== Sphingolipid species in blood plasma of adults with normal liver histology ==

Blood plasma was collected during routine surgery from adult patients whose liver biopsy showed normal histology. These patients are the reference group in a study of plasma lipids across the stages of nonalcoholic fatty liver disease. Sphingolipids were measured by targeted LC-MS/MS, covering sphingomyelins, ceramides, dihydroceramides, 1-deoxyceramides, hexosyl-, glucosyl- and galactosylceramides, and the free sphingoid bases and their phosphates.

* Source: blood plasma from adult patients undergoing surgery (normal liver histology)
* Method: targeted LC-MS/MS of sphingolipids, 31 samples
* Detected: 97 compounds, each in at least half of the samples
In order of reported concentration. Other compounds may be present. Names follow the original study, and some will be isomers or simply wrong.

{"Rank": 1, "Name": "SM 18:1;O2/16:0", "Detected in": "31/31"}
{"Rank": 2, "Name": "SM 18:1;O2/24:1", "Detected in": "31/31"}
{"Rank": 3, "Name": "SM 18:1;O2/22:0", "Detected in": "31/31"}
{"Rank": 4, "Name": "SM 18:1;O2/18:0", "Detected in": "31/31"}
{"Rank": 5, "Name": "SM 18:1;O2/24:0", "Detected in": "31/31"}
{"Rank": 6, "Name": "SM 18:1;O2/18:1", "Detected in": "31/31"}
{"Rank": 7, "Name": "SM 18:1;O2/20:0", "Detected in": "31/31"}
{"Rank": 8, "Name": "SM 18:1;O2/14:0", "Detected in": "31/31"}
{"Rank": 9, "Name": "SM 18:0;O2/16:0", "Detected in": "31/31"}
{"Rank": 10, "Name": "SM 18:0;O2/18:0", "Detected in": "31/31"}
{"Rank": 11, "Name": "Cer 18:1;O2/24:0", "Detected in": "31/31"}
{"Rank": 12, "Name": "SM 18:0;O2/22:0", "Detected in": "31/31"}
{"Rank": 13, "Name": "SM 18:0;O2/20:0", "Detected in": "31/31"}
{"Rank": 14, "Name": "Cer 18:1;O2/24:1", "Detected in": "31/31"}
{"Rank": 15, "Name": "SM 18:0;O2/24:0", "Detected in": "31/31"}
{"Rank": 16, "Name": "HexCer 18:1;O2/24:1", "Detected in": "31/31"}
{"Rank": 17, "Name": "SM 18:0;O2/14:0", "Detected in": "31/31"}
{"Rank": 18, "Name": "HexCer 18:1;O2/16:0", "Detected in": "31/31"}
{"Rank": 19, "Name": "GlcCer 18:1;O2/24:1", "Detected in": "31/31"}
{"Rank": 20, "Name": "GlcCer 18:1;O2/16:0", "Detected in": "31/31"}
{"Rank": 21, "Name": "SM 18:1;O2/26:1", "Detected in": "31/31"}
{"Rank": 22, "Name": "Cer 18:1;O2/22:0", "Detected in": "31/31"}
{"Rank": 23, "Name": "Sphingosine 1-phosphate", "Detected in": "31/31"}
{"Rank": 24, "Name": "HexCer 18:1;O2/24:0", "Detected in": "31/31"}
{"Rank": 25, "Name": "GlcCer 18:1;O2/24:0", "Detected in": "31/31"}
{"Rank": 26, "Name": "Cer with a 16:0 acyl chain", "Detected in": "31/31"}
{"Rank": 27, "Name": "HexCer 18:1;O2/22:0", "Detected in": "31/31"}
{"Rank": 28, "Name": "GlcCer 18:1;O2/22:0", "Detected in": "31/31"}
{"Rank": 29, "Name": "Sphingosine", "Detected in": "31/31"}
{"Rank": 30, "Name": "SM 18:1;O2/26:0", "Detected in": "31/31"}
{"Rank": 31, "Name": "SM 18:0;O2/26:0", "Detected in": "31/31"}
{"Rank": 32, "Name": "Cer with a 18:0 acyl chain", "Detected in": "31/31"}
{"Rank": 33, "Name": "Sphinganine 1-phosphate", "Detected in": "31/31"}
{"Rank": 34, "Name": "Cer with a 20:0 acyl chain", "Detected in": "31/31"}
{"Rank": 35, "Name": "HexCer 18:1;O2/20:0", "Detected in": "31/31"}
{"Rank": 36, "Name": "GlcCer 18:1;O2/20:0", "Detected in": "31/31"}
{"Rank": 37, "Name": "HexCer 18:1;O2/18:0", "Detected in": "31/31"}
{"Rank": 38, "Name": "GlcCer 18:1;O2/18:0", "Detected in": "31/31"}
{"Rank": 39, "Name": "Cer 18:1;O2/26:0", "Detected in": "31/31"}
{"Rank": 40, "Name": "Cer 18:0;O2/24:1", "Detected in": "31/31"}
{"Rank": 41, "Name": "Cer 18:1;O/24:0", "Detected in": "31/31"}
{"Rank": 42, "Name": "Cer 18:1;O/22:0", "Detected in": "31/31"}
{"Rank": 43, "Name": "Sphinganine", "Detected in": "31/31"}
{"Rank": 44, "Name": "Cer with a 18:1 acyl chain", "Detected in": "31/31"}
{"Rank": 45, "Name": "Cer 18:1;O/24:1", "Detected in": "31/31"}
{"Rank": 46, "Name": "Cer 18:1;O2/26:1", "Detected in": "31/31"}
{"Rank": 47, "Name": "Cer 18:1;O2/14:0", "Detected in": "31/31"}
{"Rank": 48, "Name": "Cer 18:0;O/22:0", "Detected in": "31/31"}
{"Rank": 49, "Name": "Cer 18:0;O2/16:0", "Detected in": "31/31"}
{"Rank": 50, "Name": "Cer 18:0;O/24:0", "Detected in": "31/31"}
{"Rank": 51, "Name": "Cer 18:0;O/24:1", "Detected in": "31/31"}
{"Rank": 52, "Name": "Cer 18:0;O2/22:0", "Detected in": "31/31"}
{"Rank": 53, "Name": "Cer 18:0;O2/24:0", "Detected in": "31/31"}
{"Rank": 54, "Name": "Cer 18:1;O/20:0", "Detected in": "31/31"}
{"Rank": 55, "Name": "HexCer 18:1;O2/18:1", "Detected in": "31/31"}
{"Rank": 56, "Name": "GalCer 18:1;O2/24:1", "Detected in": "31/31"}
{"Rank": 57, "Name": "GlcCer 18:1;O2/18:1", "Detected in": "31/31"}
{"Rank": 58, "Name": "Cer 18:1;O/18:0", "Detected in": "31/31"}
{"Rank": 59, "Name": "Cer 18:0;O2/18:0", "Detected in": "31/31"}
{"Rank": 60, "Name": "HexCer 18:1;O2/14:0", "Detected in": "31/31"}
{"Rank": 61, "Name": "Cer 18:0;O2/26:0", "Detected in": "31/31"}
{"Rank": 62, "Name": "GlcCer 18:1;O2/14:0", "Detected in": "31/31"}
{"Rank": 63, "Name": "Cer 18:0;O/18:0", "Detected in": "31/31"}
{"Rank": 64, "Name": "GalCer 18:1;O2/16:0", "Detected in": "31/31"}
{"Rank": 65, "Name": "Cer 18:0;O/20:0", "Detected in": "31/31"}
{"Rank": 66, "Name": "GalCer 18:1;O2/24:0", "Detected in": "31/31"}
{"Rank": 67, "Name": "Cer 18:0;O2/20:0", "Detected in": "31/31"}
{"Rank": 68, "Name": "HexCer 18:0;O2/24:1", "Detected in": "31/31"}
{"Rank": 69, "Name": "Cer 18:0;O2/18:1", "Detected in": "31/31"}
{"Rank": 70, "Name": "GalCer 18:1;O2/22:0", "Detected in": "31/31"}
{"Rank": 71, "Name": "HexCer 18:1;O2/26:1", "Detected in": "31/31"}
{"Rank": 72, "Name": "GlcCer 18:1;O2/26:1", "Detected in": "31/31"}
{"Rank": 73, "Name": "Cer 18:0;O2/26:1", "Detected in": "31/31"}
{"Rank": 74, "Name": "HexCer 18:1;O2/26:0", "Detected in": "31/31"}
{"Rank": 75, "Name": "Cer 18:0;O/16:0", "Detected in": "31/31"}
{"Rank": 76, "Name": "HexCer 18:0;O2/16:0", "Detected in": "31/31"}
{"Rank": 77, "Name": "GlcCer 18:1;O2/26:0", "Detected in": "31/31"}
{"Rank": 78, "Name": "HexCer 18:0;O2/24:0", "Detected in": "29/31"}
{"Rank": 79, "Name": "HexCer 18:0;O2/26:0", "Detected in": "31/31"}
{"Rank": 80, "Name": "HexCer 18:0;O2/22:0", "Detected in": "29/31"}
{"Rank": 81, "Name": "Cer 18:0;O2/14:0", "Detected in": "31/31"}
{"Rank": 82, "Name": "GalCer 18:1;O2/18:0", "Detected in": "30/31"}
{"Rank": 83, "Name": "HexCer 18:0;O2/26:1", "Detected in": "31/31"}
{"Rank": 84, "Name": "Cer 18:1;O/16:0", "Detected in": "31/31"}
{"Rank": 85, "Name": "GalCer 18:1;O2/20:0", "Detected in": "31/31"}
{"Rank": 86, "Name": "GalCer 18:1;O2/14:0", "Detected in": "30/31"}
{"Rank": 87, "Name": "HexCer 18:0;O2/20:0", "Detected in": "29/31"}
{"Rank": 88, "Name": "HexCer 18:0;O2/18:1", "Detected in": "31/31"}
{"Rank": 89, "Name": "GalCer 18:1;O2/18:1", "Detected in": "31/31"}
{"Rank": 90, "Name": "HexCer 18:0;O2/18:0", "Detected in": "31/31"}
{"Rank": 91, "Name": "GalCer 18:1;O2/26:0", "Detected in": "31/31"}
{"Rank": 92, "Name": "HexCer 18:0;O2/14:0", "Detected in": "31/31"}
{"Rank": 93, "Name": "GalCer 18:1;O2/26:1", "Detected in": "31/31"}
{"Rank": 94, "Name": "Cer 18:1;O/26:1", "Detected in": "31/31"}
{"Rank": 95, "Name": "Cer 18:0;O/26:1", "Detected in": "31/31"}
{"Rank": 96, "Name": "Cer 18:1;O/26:0", "Detected in": "31/31"}
{"Rank": 97, "Name": "Cer 18:0;O/26:0", "Detected in": "31/31"}

Sphingomyelins make up the bulk of the measured sphingolipids, led by the d18:1/16:0 and d18:1/24:1 species, as is typical of plasma lipoproteins. Species with a single hydroxyl on the sphingoid base (18:1;O) are 1-deoxyceramides, which form when serine palmitoyltransferase uses alanine in place of serine; they are present only at trace levels.